# CHLRE_13g576650v5 (Phosphoribosyl-AMP cyclohydrolase domain-containing protein), Chlamydomonas reinhardtii

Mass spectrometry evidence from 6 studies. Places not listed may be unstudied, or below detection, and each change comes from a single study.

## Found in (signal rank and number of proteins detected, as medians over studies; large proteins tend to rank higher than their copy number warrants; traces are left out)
- cultured cells — no. 1700 of 5300 (5 studies, 1000 to 3300)

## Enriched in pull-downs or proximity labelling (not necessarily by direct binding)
- uL5c-HA pull-down vs untagged control, both after 15 min at 40 °C [anti-HA pull-downs of plastid ribosomes (uL5c-HA) from Chlamydomonas reinhardtii CC-1690 cells vs anti-HA pull-downs from Chlamydomonas reinhardtii CC-1690 cells without HA-tagged protein]: quantified only in L5-HA 15 min heat (n=3)
- uL5c-HA pull-down vs untagged control, both after 180 min at 40 °C [anti-HA pull-downs of plastid ribosomes (uL5c-HA) from Chlamydomonas reinhardtii CC-1690 cells vs anti-HA pull-downs from Chlamydomonas reinhardtii CC-1690 cells without HA-tagged protein]: quantified only in L5-HA 180 min heat (n=3)